# APZ42_028322 (Lon protease homolog, mitochondrial), Daphnia magna

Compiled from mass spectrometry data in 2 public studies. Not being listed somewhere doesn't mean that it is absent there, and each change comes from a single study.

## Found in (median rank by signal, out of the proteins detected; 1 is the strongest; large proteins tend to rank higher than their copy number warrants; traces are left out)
gut	rank 1300 of 5000 (1 study)
whole organism	rank 1300 of 2300 (1 study)
whole body	rank 1900 of 4400 (1 study)